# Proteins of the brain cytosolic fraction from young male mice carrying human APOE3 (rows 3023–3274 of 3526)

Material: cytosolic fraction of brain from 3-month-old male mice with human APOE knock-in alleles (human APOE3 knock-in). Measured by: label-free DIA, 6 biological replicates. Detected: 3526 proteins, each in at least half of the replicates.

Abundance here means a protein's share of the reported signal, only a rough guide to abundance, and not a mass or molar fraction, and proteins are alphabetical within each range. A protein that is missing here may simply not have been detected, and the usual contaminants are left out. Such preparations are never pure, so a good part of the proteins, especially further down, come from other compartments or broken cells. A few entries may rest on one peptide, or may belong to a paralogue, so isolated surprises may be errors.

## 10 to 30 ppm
Acin1 (Apoptotic chromatin condensation inducer in the nucleus); known location: nucleus and nucleoplasm
Acox1 (Peroxisomal acyl-coenzyme A oxidase 1); known location: peroxisome
Ankh (Mineralization regulator ANKH); known location: cell membrane
Cbfb (Core-binding factor subunit beta); known location: nucleus
Cd82 (CD82 antigen); known location: cell membrane and cytoplasmic vesicle
Cep290 (Centrosomal protein of 290 kDa); known location: cytoplasm and cytoskeleton
Clvs2 (Clavesin-2); known location: Golgi and early endosome membrane
Cog2 (Conserved oligomeric Golgi complex subunit 2); known location: Golgi
Commd5 (COMM domain-containing protein 5); known location: nucleus and cytoplasm
Cpsf7 (Cleavage and polyadenylation specificity factor subunit 7); known location: nucleus and cytoplasm
Ddhd1 (Phospholipase DDHD1); known location: cytoplasm
Dock4 (Dedicator of cytokinesis protein 4); known location: cell membrane and cytoplasm
Dusp23 (Dual specificity protein phosphatase 23); known location: cytoplasm and cytosol
Dynlt1 (Dynein light chain Tctex-type 1); known location: Golgi and cytoplasm
Dyrk1a (Dual specificity tyrosine-phosphorylation-regulated kinase 1A); known location: nucleus
Elac2 (Zinc phosphodiesterase ELAC protein 2); known location: mitochondrion and nucleus
Erap1 (Endoplasmic reticulum aminopeptidase 1); known location: endoplasmic reticulum
Fmr1 (Fragile X messenger ribonucleoprotein 1); known location: cytoplasm and cytoplasmic ribonucleoprotein granule
Gopc (Golgi-associated PDZ and coiled-coil motif-containing protein); known location: cytoplasm and Golgi
Kng1 (Kininogen-1); known location: secreted and extracellular space
Lsm7 (U6 snRNA-associated Sm-like protein LSm7); known location: nucleus
Lum (Lumican); known location: secreted and extracellular space
Map2k5 (Dual specificity mitogen-activated protein kinase kinase 5); known location: cytoplasm
Map4k3 (Mitogen-activated protein kinase kinase kinase kinase 3)
Mapk8 (Mitogen-activated protein kinase 8); known location: cytoplasm and nucleus
Mrrf (Ribosome-recycling factor, mitochondrial); known location: mitochondrion
Mtdh (Protein LYRIC); known location: endoplasmic reticulum and nucleus
Mtr (Methionine synthase); known location: cytoplasm
Mtres1 (Mitochondrial transcription rescue factor 1); known location: mitochondrion
Mybbp1a (Myb-binding protein 1A); known location: nucleus and nucleolus
Naa10 (N-alpha-acetyltransferase 10); known location: cytoplasm and nucleus
Ndufa2 (NADH dehydrogenase [ubiquinone] 1 alpha subcomplex subunit 2); known location: mitochondrion
Nek7 (Serine/threonine-protein kinase Nek7); known location: nucleus and cytoplasm
Ogfod1 (Prolyl 3-hydroxylase OGFOD1); known location: cytoplasm and nucleus
P01864 (Ig gamma-2A chain C region secreted form); known location: secreted
Pcyt1a (Choline-phosphate cytidylyltransferase A); known location: cytoplasm and cytosol
Pitpnm3 (Membrane-associated phosphatidylinositol transfer protein 3); known location: endomembrane system
Pmpcb (Mitochondrial-processing peptidase subunit beta); known location: mitochondrion
Q9D9H8 (Mitochondrial protein C2orf69 homolog); known location: mitochondrion
Rbfox3 (RNA binding protein fox-1 homolog 3); known location: nucleus and cytoplasm
Rmnd5a (E3 ubiquitin-protein ligase RMND5A); known location: nucleus and nucleoplasm
Selenom (Selenoprotein M); known location: cytoplasm and perinuclear region
Sepsecs (O-phosphoseryl-tRNA(Sec) selenium transferase); known location: cytoplasm
Sfxn3 (Sideroflexin-3); known location: mitochondrion
Sirt3 (NAD-dependent protein deacetylase sirtuin-3); known location: mitochondrion and cytoplasm
Skic2 (Superkiller complex protein 2); known location: nucleus and cytoplasm
Spag7 (Sperm-associated antigen 7); known location: nucleus
Spryd4 (SPRY domain-containing protein 4)
Strada (STE20-related kinase adapter protein alpha); known location: nucleus and cytoplasm
Supt6h (Transcription elongation factor SPT6); known location: nucleus
Synpo (Synaptopodin); known location: cytoplasm and cytoskeleton
Tapt1 (Transmembrane anterior posterior transformation protein 1); known location: cytoplasm and cytoskeleton
Tmco1 (Calcium load-activated calcium channel); known location: endoplasmic reticulum and Golgi
Ubl7 (Ubiquitin-like protein 7)
Vamp3 (Vesicle-associated membrane protein 3); known location: early endosome membrane and recycling endosome membrane
Vasp (Vasodilator-stimulated phosphoprotein); known location: cytoplasm and cytoskeleton
Vps11 (Vacuolar protein sorting-associated protein 11 homolog); known location: late endosome membrane and lysosome
Vps33a (Vacuolar protein sorting-associated protein 33A); known location: cytoplasmic vesicle and late endosome membrane
Vps37c (Vacuolar protein sorting-associated protein 37C); known location: late endosome membrane
Washc1 (WASH complex subunit 1); known location: early endosome membrane and recycling endosome membrane

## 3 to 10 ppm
Aagab (Alpha- and gamma-adaptin-binding protein p34); known location: cytoplasm and cytosol
Abhd6 (Monoacylglycerol lipase ABHD6); known location: late endosome membrane and lysosome
Adcy9 (Adenylate cyclase type 9); known location: cell membrane
Aga (N(4)-(beta-N-acetylglucosaminyl)-L-asparaginase); known location: lysosome
Agtpbp1 (Cytosolic carboxypeptidase 1); known location: cytoplasm and cytosol
Aifm1 (Apoptosis-inducing factor 1, mitochondrial); known location: mitochondrion and cytoplasm
Akap9 (A-kinase anchor protein 9); known location: Golgi and cytoplasm
Apc (Adenomatous polyposis coli protein); known location: cell junction and adherens junction
Apod (Apolipoprotein D); known location: secreted
Arf2 (ADP-ribosylation factor 2); known location: Golgi
Arfgap3 (ADP-ribosylation factor GTPase-activating protein 3); known location: cytoplasm and Golgi
Arhgap17 (Rho GTPase-activating protein 17); known location: membrane and cytoplasm
Atf2 (Cyclic AMP-dependent transcription factor ATF-2); known location: nucleus and cytoplasm
Atg9a (Autophagy-related protein 9A); known location: preautophagosomal structure membrane and cytoplasmic vesicle
Bbs2 (BBSome complex member BBS2); known location: cell projection and cilium membrane
Bcam (Basal cell adhesion molecule); known location: cell membrane
Bola3 (BolA-like protein 3); known location: mitochondrion
Borcs6 (BLOC-1-related complex subunit 6); known location: lysosome
Btbd17 (BTB/POZ domain-containing protein 17); known location: secreted
Camk2n1 (Calcium/calmodulin-dependent protein kinase II inhibitor 1); known location: synapse and cell projection
Cbr2 (Carbonyl reductase [NADPH] 2); known location: mitochondrion
Ccdc25 (Coiled-coil domain-containing protein 25); known location: cell membrane and endomembrane system
Ccdc88a (Girdin); known location: cell membrane and cytoplasm
Cd99l2 (CD99 antigen-like protein 2); known location: cell membrane and cell junction
Cdc16 (Cell division cycle protein 16 homolog)
Cdc37l1 (Hsp90 co-chaperone Cdc37-like 1); known location: cytoplasm
Cenpv (Centromere protein V); known location: chromosome and centromere
Cert1 (Ceramide transfer protein); known location: cytoplasm and Golgi
Chac2 (Putative glutathione-specific gamma-glutamylcyclotransferase 2); known location: cytoplasm and cytosol
Chd4 (Chromodomain-helicase-DNA-binding protein 4); known location: nucleus and cytoplasm
Ciao2b (Cytosolic iron-sulfur assembly component 2B); known location: nucleus and cytoplasm
Ckap4 (Cytoskeleton-associated protein 4); known location: endoplasmic reticulum and cell membrane
Clpb (Mitochondrial disaggregase); known location: mitochondrion
Cmtm5 (CKLF-like MARVEL transmembrane domain-containing protein 5); known location: membrane
Cnot7 (CCR4-NOT transcription complex subunit 7); known location: nucleus and cytoplasm
Cntn2 (Contactin-2); known location: cell membrane
Crabp1 (Cellular retinoic acid-binding protein 1); known location: cytoplasm
Crlf3 (Cytokine receptor-like factor 3); known location: cytoplasm
Crot (Peroxisomal carnitine O-octanoyltransferase); known location: peroxisome
Cuedc2 (CUE domain-containing protein 2); known location: cytoplasm and nucleus
Cwf19l1 (CWF19-like protein 1)
Cyth1 (Cytohesin-1); known location: cell membrane and cytoplasm
Dhx30 (ATP-dependent RNA helicase DHX30); known location: cytoplasm and mitochondrion
Dock11 (Dedicator of cytokinesis protein 11)
Dpp8 (Dipeptidyl peptidase 8); known location: cytoplasm
Eif5b (Eukaryotic translation initiation factor 5B); known location: cytoplasm
Elmo1 (Engulfment and cell motility protein 1); known location: cytoplasm and cell membrane
Elp2 (Elongator complex protein 2); known location: cytoplasm and nucleus
Emc2 (ER membrane protein complex subunit 2); known location: endoplasmic reticulum
Ephx1 (Epoxide hydrolase 1); known location: microsome membrane and endoplasmic reticulum
Faim (Fas apoptotic inhibitory molecule 1); known location: cytoplasm
Fam107b (Protein FAM107B)
Fbxo4 (F-box only protein 4); known location: cytoplasm
Fdx1 (Adrenodoxin, mitochondrial); known location: mitochondrion
Fgf13 (Fibroblast growth factor 13); known location: cell projection and filopodium
Fhip1b (FHF complex subunit HOOK-interacting protein 1B)
Fn1 (Fibronectin); known location: secreted and extracellular space
Gm2a (Ganglioside GM2 activator); known location: lysosome
Gng12 (Guanine nucleotide-binding protein G(I)/G(S)/G(O) subunit gamma-12); known location: cell membrane
Gns (N-acetylglucosamine-6-sulfatase); known location: lysosome
Gosr2 (Golgi SNAP receptor complex member 2); known location: Golgi and endoplasmic reticulum
Gpt2 (Alanine aminotransferase 2)
Hycc2 (Hyccin 2); known location: cytoplasm and cytosol
Hypk (Huntingtin-interacting protein K); known location: nucleus and cytoplasm
Ighm (Immunoglobulin heavy constant mu); known location: secreted and cell membrane
Itsn2 (Intersectin-2); known location: cytoplasm
Kctd8 (BTB/POZ domain-containing protein KCTD8); known location: presynaptic cell membrane and postsynaptic cell membrane
Kif1b (Kinesin-like protein KIF1B); known location: cytoplasm and cytoskeleton
Larp4b (La-related protein 4B); known location: cytoplasm and cytosol
Lgi3 (Leucine-rich repeat LGI family member 3); known location: secreted and cytoplasmic vesicle
Limk1 (LIM domain kinase 1); known location: cytoplasm and nucleus
Lmbrd2 (G-protein coupled receptor-associated protein LMBRD2); known location: cell membrane
Lpcat4 (Lysophospholipid acyltransferase LPCAT4); known location: endoplasmic reticulum
Luzp1 (Leucine zipper protein 1); known location: cytoplasm and cytoskeleton
Maea (E3 ubiquitin-protein transferase MAEA); known location: cytoplasm and nucleus
Maged1 (Melanoma-associated antigen D1); known location: nucleus and cytoplasm
Magi3 (Membrane-associated guanylate kinase, WW and PDZ domain-containing protein 3); known location: cell membrane and cell junction
Maoa (Amine oxidase [flavin-containing] A); known location: mitochondrion
Map3k4 (Mitogen-activated protein kinase kinase kinase 4); known location: cytoplasm and perinuclear region
Map9 (Microtubule-associated protein 9); known location: cytoplasm and cytoskeleton
Mark4 (MAP/microtubule affinity-regulating kinase 4); known location: cytoplasm and cytoskeleton
Matk (Megakaryocyte-associated tyrosine-protein kinase); known location: cytoplasm and membrane
Mb21d2 (Nucleotidyltransferase MB21D2)
Mcat (Malonyl-CoA-acyl carrier protein transacylase, mitochondrial); known location: mitochondrion
Mef2a (Myocyte-specific enhancer factor 2A); known location: nucleus
Mindy3 (Ubiquitin carboxyl-terminal hydrolase MINDY-3); known location: nucleus
Mocs2 (Molybdopterin synthase catalytic subunit); known location: cytoplasm and cytosol
Mpp3 (MAGUK p55 subfamily member 3); known location: apical cell membrane and cell membrane
Mrpl12 (Large ribosomal subunit protein bL12m); known location: mitochondrion
Mrps23 (Small ribosomal subunit protein mS23); known location: mitochondrion
Mrps30 (Large ribosomal subunit protein mL65); known location: mitochondrion
Mrtfb (Myocardin-related transcription factor B); known location: nucleus
Msi1 (RNA-binding protein Musashi homolog 1); known location: cytoplasm and nucleus
Mtcl1 (Microtubule cross-linking factor 1); known location: lateral cell membrane and apical cell membrane
Mtco1 (Cytochrome c oxidase subunit 1); known location: mitochondrion
Mvp (Major vault protein); known location: cytoplasm and nucleus
Myadm (Myeloid-associated differentiation marker); known location: membrane
Myl4 (Myosin light chain 4)
Naa11 (N-alpha-acetyltransferase 11); known location: cytoplasm and nucleus
Ncbp1 (Nuclear cap-binding protein subunit 1); known location: nucleus and cytoplasm
Ndufa6 (NADH dehydrogenase [ubiquinone] 1 alpha subcomplex subunit 6); known location: mitochondrion
Ndufs2 (NADH dehydrogenase [ubiquinone] iron-sulfur protein 2, mitochondrial); known location: mitochondrion
Necap2 (Adaptin ear-binding coat-associated protein 2); known location: cytoplasmic vesicle and clathrin-coated vesicle membrane
Nek9 (Serine/threonine-protein kinase Nek9); known location: cytoplasm and nucleus
Nrn1 (Neuritin); known location: cell membrane and synapse
Nrxn2 (Neurexin-2); known location: presynaptic cell membrane
Nucb2 (Nucleobindin-2); known location: cytoplasm and perikaryon
Nudt17 (m7GpppN-mRNA hydrolase NUDT17)
Nufip2 (FMR1-interacting protein NUFIP2); known location: nucleus and cytoplasm
Olfm1 (Noelin); known location: secreted and synapse
Pagr1a (PAXIP1-associated glutamate-rich protein 1A); known location: nucleus
Pcna (Proliferating cell nuclear antigen); known location: nucleus
Pdcl (Phosducin-like protein); known location: cell projection and cilium
Pdzd8 (PDZ domain-containing protein 8); known location: endoplasmic reticulum
Pgm5 (Phosphoglucomutase-like protein 5); known location: cell junction and adherens junction
Phlpp1 (PH domain leucine-rich repeat-containing protein phosphatase 1); known location: cytoplasm and membrane
Phyhd1 (Phytanoyl-CoA dioxygenase domain-containing protein 1)
Pin4 (Peptidyl-prolyl cis-trans isomerase NIMA-interacting 4); known location: nucleus and nucleolus
Pja2 (E3 ubiquitin-protein ligase Praja-2); known location: cytoplasm and cell membrane
Plaat3 (Phospholipase A and acyltransferase 3); known location: cell membrane and cytoplasm
Plpp3 (Phospholipid phosphatase 3); known location: cell membrane and basolateral cell membrane
Plrg1 (Pleiotropic regulator 1); known location: nucleus
Ppp4r3a (Serine/threonine-protein phosphatase 4 regulatory subunit 3A); known location: cytoplasm and cytoskeleton
Prnp (Major prion protein); known location: cell membrane and Golgi
Prpf8 (Pre-mRNA-processing-splicing factor 8); known location: nucleus
Ptpn9 (Tyrosine-protein phosphatase non-receptor type 9); known location: cytoplasm
Ptprn (Receptor-type tyrosine-protein phosphatase-like N); known location: membrane and cytoplasmic vesicle
Pxn (Paxillin); known location: cytoplasm and cytoskeleton
Rabgap1l (Rab GTPase-activating protein 1-like); known location: early endosome and Golgi
Rae1 (mRNA export factor); known location: cytoplasm and nucleus
Ranbp10 (Ran-binding protein 10); known location: cytoplasm and nucleus
Rbm25 (RNA-binding protein 25); known location: nucleus and cytoplasm
Rgs14 (Regulator of G-protein signaling 14); known location: nucleus and pml body
Rit2 (GTP-binding protein Rit2); known location: nucleus and cell membrane
Rmdn3 (Regulator of microtubule dynamics protein 3); known location: mitochondrion and cytoplasm
Rnf11 (RING finger protein 11); known location: early endosome and recycling endosome
Rnf170 (E3 ubiquitin-protein ligase RNF170); known location: endoplasmic reticulum
Rpa3 (Replication protein A 14 kDa subunit); known location: nucleus
Rpap1 (RNA polymerase II-associated protein 1); known location: nucleus
S100a16 (Protein S100-A16); known location: nucleus and nucleolus
S100a9 (Protein S100-A9); known location: secreted and cytoplasm
Scaf8 (SR-related and CTD-associated factor 8); known location: nucleus
Seh1l (Nucleoporin SEH1); known location: chromosome and centromere
Serpinc1 (Antithrombin-III); known location: secreted and extracellular space
Serpine2 (Glia-derived nexin); known location: secreted and extracellular space
Serpinf2 (Alpha-2-antiplasmin); known location: secreted
Sfxn5 (Sideroflexin-5); known location: mitochondrion
Sgpl1 (Sphingosine-1-phosphate lyase 1); known location: endoplasmic reticulum
Shank3 (SH3 and multiple ankyrin repeat domains protein 3); known location: cytoplasm and synapse
Shd (SH2 domain-containing adapter protein D)
Shoc2 (Leucine-rich repeat protein SHOC-2); known location: cytoplasm and nucleus
Slc27a1 (Long-chain fatty acid transport protein 1); known location: cell membrane and mitochondrion
Slc9a6 (Sodium/hydrogen exchanger 6); known location: endosome membrane and recycling endosome membrane
Sod3 (Extracellular superoxide dismutase [Cu-Zn]); known location: secreted and extracellular space
Sorbs1 (Sorbin and SH3 domain-containing protein 1); known location: cell junction and adherens junction
Sp4 (Transcription factor Sp4); known location: nucleus
Sparc (SPARC); known location: secreted and extracellular space
Spta1 (Spectrin alpha chain, erythrocytic 1); known location: cytoplasm and cytoskeleton
Sqstm1 (Sequestosome-1); known location: cytoplasmic vesicle and autophagosome
Stac2 (SH3 and cysteine-rich domain-containing protein 2); known location: cytoplasm and cytosol
Stk4 (Serine/threonine-protein kinase 4); known location: cytoplasm and nucleus
Strip1 (Striatin-interacting protein 1); known location: cytoplasm
Stum (Protein stum homolog); known location: membrane
Stxbp3 (Syntaxin-binding protein 3); known location: cytoplasm and cytosol
Tacc1 (Transforming acidic coiled-coil-containing protein 1); known location: cytoplasm and nucleus
Tacc2 (Transforming acidic coiled-coil-containing protein 2); known location: cytoplasm and nucleus
Tanc2 (Protein TANC2); known location: cell projection and dendritic spine
Tbc1d8b (TBC1 domain family member 8B); known location: cytoplasm and cytosol
Tbl1xr1 (F-box-like/WD repeat-containing protein TBL1XR1); known location: nucleus
Thrap3 (Thyroid hormone receptor-associated protein 3); known location: nucleus and nucleoplasm
Tmcc2 (Transmembrane and coiled-coil domains protein 2); known location: endoplasmic reticulum
Tmem245 (Transmembrane protein 245); known location: membrane
Tnfaip8 (Tumor necrosis factor alpha-induced protein 8); known location: cytoplasm
Tp53rkb (EKC/KEOPS complex subunit Tp53rkb); known location: nucleus
Tra2b (Transformer-2 protein homolog beta); known location: nucleus
Trir (Telomerase RNA component interacting RNase)
Ttc3 (E3 ubiquitin-protein ligase TTC3); known location: nucleus and cytoplasm
Tubgcp3 (Gamma-tubulin complex component 3); known location: cytoplasm and cytoskeleton
Ubac1 (Ubiquitin-associated domain-containing protein 1); known location: cytoplasm
Ubap2 (Ubiquitin-associated protein 2); known location: nucleus and chromosome
Ube2g1 (Ubiquitin-conjugating enzyme E2 G1)
Urm1 (Ubiquitin-related modifier 1); known location: cytoplasm
Vars2 (Valine--tRNA ligase, mitochondrial); known location: mitochondrion
Vps8 (Vacuolar protein sorting-associated protein 8 homolog)
Vti1b (Vesicle transport through interaction with t-SNAREs homolog 1B); known location: early endosome membrane and late endosome membrane
Wdr45b (WD repeat domain phosphoinositide-interacting protein 3); known location: preautophagosomal structure and lysosome
Wdr5 (WD repeat-containing protein 5); known location: nucleus
Xkr4 (XK-related protein 4); known location: cell membrane
Xrn2 (5'-3' exoribonuclease 2); known location: nucleus and nucleolus
Xylb (Xylulose kinase)
Ythdc2 (3'-5' RNA helicase YTHDC2); known location: cytoplasm and perinuclear region
Zmym3 (Zinc finger MYM-type protein 3); known location: nucleus